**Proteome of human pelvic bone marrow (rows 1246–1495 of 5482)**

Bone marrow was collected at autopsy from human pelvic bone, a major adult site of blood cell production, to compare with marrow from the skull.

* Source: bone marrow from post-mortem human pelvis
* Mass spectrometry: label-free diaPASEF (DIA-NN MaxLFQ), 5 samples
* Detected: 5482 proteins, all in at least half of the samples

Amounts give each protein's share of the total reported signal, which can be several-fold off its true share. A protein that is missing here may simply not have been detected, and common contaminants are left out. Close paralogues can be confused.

| Gene name | Accession | Abundance (%) |
| --- | --- | --- |
| KDM3B | Q7LBC6 | 0.014 |
| TMEM30A | Q9NV96 | 0.014 |
| SLC2A3 | P11169 | 0.014 |
| CENPV | Q7Z7K6 | 0.014 |
| IQGAP2 | Q13576 | 0.014 |
| CPNE1 | Q99829 | 0.013 |
| PML | P29590 | 0.013 |
| TUBGCP3 | Q96CW5 | 0.013 |
| CHID1 | Q9BWS9 | 0.013 |
| SARS1 | P49591 | 0.013 |
| SNX12 | Q9UMY4 | 0.013 |
| GAPVD1 | Q14C86 | 0.013 |
| SLC3A2 | P08195 | 0.013 |
| TMCC3 | Q9ULS5 | 0.013 |
| APOC1 | P02654 | 0.013 |
| CMPK1 | P30085 | 0.013 |
| RBP4 | P02753 | 0.013 |
| GGA3 | Q9NZ52 | 0.013 |
| HNRNPF | P52597 | 0.013 |
| NIBAN1 | Q9BZQ8 | 0.013 |
| GALNT1 | Q10472 | 0.013 |
| PDCD4 | Q53EL6 | 0.013 |
| PDHA1 | P08559 | 0.013 |
| CD63 | P08962 | 0.013 |
| LRPAP1 | P30533 | 0.013 |
| MYH7/MYH6 | P12883 | 0.013 |
| PHKA2 | P46019 | 0.013 |
| CRYAB | P02511 | 0.013 |
| DNMT1 | P26358 | 0.013 |
| HCLS1 | P14317 | 0.013 |
| HSPA1L | P34931 | 0.013 |
| PPP1CC/PPP1CA/PPP1CB | P36873 | 0.013 |
| CEP85 | Q6P2H3 | 0.013 |
| DDX21 | Q9NR30 | 0.013 |
| CSNK2A1 | P68400 | 0.013 |
| ARHGAP45 | Q92619 | 0.013 |
| SF3B2 | Q13435 | 0.013 |
| USP15 | Q9Y4E8 | 0.013 |
| NAMPT | P43490 | 0.013 |
| MRTO4 | Q9UKD2 | 0.013 |
| MRPL17 | Q9NRX2 | 0.013 |
| SLC4A7 | Q9Y6M7 | 0.013 |
| ACOT2/ACOT1 | P49753 | 0.013 |
| FUBP1 | Q96AE4 | 0.013 |
| GMPPB | Q9Y5P6 | 0.013 |
| RANBP1 | P43487 | 0.013 |
| MAD2L1 | Q13257 | 0.013 |
| CYB5A | P00167 | 0.013 |
| GPR89A/GPR89B | B7ZAQ6 | 0.013 |
| VPS4A | Q9UN37 | 0.013 |
| SRSF5 | Q13243 | 0.013 |
| IGLL5 | B9A064 | 0.013 |
| CTNNA1 | P35221 | 0.013 |
| PPME1 | Q9Y570 | 0.013 |
| VPS11 | Q9H270 | 0.013 |
| RPL9 | P32969 | 0.013 |
| GIMAP4 | Q9NUV9 | 0.013 |
| HNRNPA0 | Q13151 | 0.013 |
| PSME3 | P61289 | 0.013 |
| MSRA | Q9UJ68 | 0.013 |
| ACAP2 | Q15057 | 0.013 |
| PTBP3 | O95758 | 0.013 |
| METTL26 | Q96S19 | 0.013 |
| MYO1C | O00159 | 0.013 |
| RUVBL2 | Q9Y230 | 0.013 |
| ZC3HAV1L | Q96H79 | 0.013 |
| TMX3 | Q96JJ7 | 0.013 |
| SF3A1 | Q15459 | 0.013 |
| PADI2 | Q9Y2J8 | 0.013 |
| RNASEH2C | Q8TDP1 | 0.013 |
| RANGAP1 | P46060 | 0.013 |
| DFFA | O00273 | 0.013 |
| HTRA2 | O43464 | 0.013 |
| COX5B | P10606 | 0.013 |
| OTULINL | Q9NUU6 | 0.013 |
| SET | Q01105 | 0.013 |
| PABPC4 | Q13310 | 0.013 |
| COPS7B | Q9H9Q2 | 0.013 |
| PSMD8 | P48556 | 0.013 |
| ELP1 | O95163 | 0.013 |
| ALDH4A1 | P30038 | 0.013 |
| AHCYL1/AHCYL2 | O43865 | 0.013 |
| CACYBP | Q9HB71 | 0.013 |
| RPLP2 | P05387 | 0.013 |
| PSMA7 | O14818 | 0.013 |
| CNDP2 | Q96KP4 | 0.013 |
| NID1 | P14543 | 0.013 |
| GPNMB | Q14956 | 0.013 |
| NLRC5 | Q86WI3 | 0.013 |
| ATP6V1B1/ATP6V1B2 | P15313 | 0.013 |
| TAPBP | O15533 | 0.013 |
| LARP4B | Q92615 | 0.013 |
| HLA-DRA | P01903 | 0.013 |
| GATM | P50440 | 0.013 |
| EIF3K | Q9UBQ5 | 0.013 |
| GUK1 | Q16774 | 0.013 |
| CHMP5 | Q9NZZ3 | 0.013 |
| USP7 | Q93009 | 0.013 |
| PFKL | P17858 | 0.013 |
| TMSB4X | P62328 | 0.013 |
| ATP6V0A1 | Q93050 | 0.013 |
| NT5C3A | Q9H0P0 | 0.013 |
| COPG1 | Q9Y678 | 0.013 |
| ALDH9A1 | P49189 | 0.013 |
| ANPEP | P15144 | 0.012 |
| COL12A1 | Q99715 | 0.012 |
| SCFD2 | Q8WU76 | 0.012 |
| BDH1 | Q02338 | 0.012 |
| PRPS2/PRPS1 | P11908 | 0.012 |
| ATP6V0D1 | P61421 | 0.012 |
| DCTN2 | Q13561 | 0.012 |
| HTATSF1 | O43719 | 0.012 |
| HAVCR2 | Q8TDQ0 | 0.012 |
| PFDN1 | O60925 | 0.012 |
| NMT1 | P30419 | 0.012 |
| IGLV8-61 | A0A075B6I0 | 0.012 |
| NIF3L1 | Q9GZT8 | 0.012 |
| OLFM4 | Q6UX06 | 0.012 |
| CSK | P41240 | 0.012 |
| MAOA | P21397 | 0.012 |
| MPP1 | Q00013 | 0.012 |
| OLFML2A | Q68BL7 | 0.012 |
| ALDH18A1 | P54886 | 0.012 |
| CD59 | P13987 | 0.012 |
| TUT7 | Q5VYS8 | 0.012 |
| APLP2 | Q06481 | 0.012 |
| IGHV3OR16-12 | A0A075B7B8 | 0.012 |
| GMDS | O60547 | 0.012 |
| ATP5IF1 | Q9UII2 | 0.012 |
| ITGB3 | P05106 | 0.012 |
| BRCC3 | P46736 | 0.012 |
| RAB21 | Q9UL25 | 0.012 |
| AHNAK | Q09666 | 0.012 |
| EIF3G | O75821 | 0.012 |
| ATAD3B/ATAD3A | Q5T9A4 | 0.012 |
| DDX23 | Q9BUQ8 | 0.012 |
| SMC4 | Q9NTJ3 | 0.012 |
| TBCB | Q99426 | 0.012 |
| CAPZA2 | P47755 | 0.012 |
| MAP3K4 | Q9Y6R4 | 0.012 |
| VDAC3 | Q9Y277 | 0.012 |
| DPY19L3 | Q6ZPD9 | 0.012 |
| G3BP1 | Q13283 | 0.012 |
| EIF2AK2 | P19525 | 0.012 |
| HEMGN | Q9BXL5 | 0.012 |
| PITPNB | P48739 | 0.012 |
| EFTUD2 | Q15029 | 0.012 |
| KCNAB2 | Q13303 | 0.012 |
| ACTR1B/ACTR1A | P42025 | 0.012 |
| PFDN2 | Q9UHV9 | 0.012 |
| PRMT1 | Q99873 | 0.012 |
| GMPR2 | Q9P2T1 | 0.012 |
| UBE2M | P61081 | 0.012 |
| NAPA | P54920 | 0.012 |
| NOMO3/NOMO2 | P69849 | 0.012 |
| PRPF19 | Q9UMS4 | 0.012 |
| DDX18 | Q9NVP1 | 0.012 |
| PRPF3 | O43395 | 0.012 |
| VAV1 | P15498 | 0.012 |
| PSMD9 | O00233 | 0.012 |
| ATL2 | Q8NHH9 | 0.012 |
| DCK | P27707 | 0.012 |
| ARRB2 | P32121 | 0.012 |
| ADGRE5 | P48960 | 0.012 |
| PEPD | P12955 | 0.012 |
| SNAP23 | O00161 | 0.012 |
| HDLBP | Q00341 | 0.012 |
| PSMC5 | P62195 | 0.012 |
| UQCRFS1 | P47985 | 0.012 |
| ILKAP | Q9H0C8 | 0.012 |
| ADH1B | P00325 | 0.012 |
| ATP5PD | O75947 | 0.012 |
| SSB | P05455 | 0.012 |
| UBE2L3 | P68036 | 0.012 |
| SCRN2 | Q96FV2 | 0.012 |
| SNX2 | O60749 | 0.012 |
| CCZ1B/CCZ1 | P86790 | 0.012 |
| MAPKAPK2 | P49137 | 0.012 |
| SRSF1 | Q07955 | 0.012 |
| PRC1 | O43663 | 0.012 |
| PICALM | Q13492 | 0.012 |
| INF2 | Q27J81 | 0.012 |
| STAMBPL1 | Q96FJ0 | 0.012 |
| INCENP | Q9NQS7 | 0.012 |
| LSM3 | P62310 | 0.012 |
| FUS/TAF15 | P35637 | 0.012 |
| MT-CO2 | P00403 | 0.012 |
| DGLUCY | Q7Z3D6 | 0.012 |
| ATP6V1D | Q9Y5K8 | 0.012 |
| MT-ND4 | P03905 | 0.012 |
| PSPC1 | Q8WXF1 | 0.012 |
| RRAGC/RRAGD | Q9HB90 | 0.012 |
| FAH | P16930 | 0.012 |
| DIABLO | Q9NR28 | 0.012 |
| RPS12 | P25398 | 0.012 |
| NCAPD2 | Q15021 | 0.012 |
| SPOUT1 | Q5T280 | 0.012 |
| RAB33B | Q9H082 | 0.012 |
| PGRMC1 | O00264 | 0.012 |
| PDLIM7 | Q9NR12 | 0.012 |
| PREB | Q9HCU5 | 0.012 |
| PLOD1 | Q02809 | 0.012 |
| MKI67 | P46013 | 0.012 |
| LRBA | P50851 | 0.012 |
| TOP2B | Q02880 | 0.012 |
| CORO7 | P57737 | 0.012 |
| FGR | P09769 | 0.012 |
| DPP3 | Q9NY33 | 0.012 |
| AMPD2 | Q01433 | 0.012 |
| COPB1 | P53618 | 0.012 |
| AK4 | P27144 | 0.012 |
| TRIM10 | Q9UDY6 | 0.012 |
| SEC23A | Q15436 | 0.012 |
| HS1BP3 | Q53T59 | 0.012 |
| MSH2 | P43246 | 0.012 |
| PEX11B | O96011 | 0.012 |
| RTN4 | Q9NQC3 | 0.012 |
| HAUS1 | Q96CS2 | 0.012 |
| ETV6 | P41212 | 0.012 |
| MRPS2 | Q9Y399 | 0.012 |
| ACADM | P11310 | 0.012 |
| CCAR2 | Q8N163 | 0.012 |
| MYL4 | P12829 | 0.012 |
| LRRK2 | Q5S007 | 0.011 |
| COG1 | Q8WTW3 | 0.011 |
| PSMG2 | Q969U7 | 0.011 |
| NLRC4 | Q9NPP4 | 0.011 |
| TRA2B | P62995 | 0.011 |
| VPS25 | Q9BRG1 | 0.011 |
| OSBP | P22059 | 0.011 |
| MFSD10 | Q14728 | 0.011 |
| DPM1 | O60762 | 0.011 |
| FUBP3 | Q96I24 | 0.011 |
| ITGB1 | P05556 | 0.011 |
| CTNNBL1 | Q8WYA6 | 0.011 |
| F2 | P00734 | 0.011 |
| SUPT6H | Q7KZ85 | 0.011 |
| NUP205 | Q92621 | 0.011 |
| COQ5 | Q5HYK3 | 0.011 |
| HCFC1 | P51610 | 0.011 |
| BAZ1A | Q9NRL2 | 0.011 |
| MAT2B | Q9NZL9 | 0.011 |
| VDAC1 | P21796 | 0.011 |
| RENBP | P51606 | 0.011 |
| FNTB | P49356 | 0.011 |
| UBTF | P17480 | 0.011 |
| ADD2 | P35612 | 0.011 |
| NIPSNAP2 | O75323 | 0.011 |
| LGALS9B/LGALS9C | Q3B8N2 | 0.011 |
| CYP4F3 | Q08477 | 0.011 |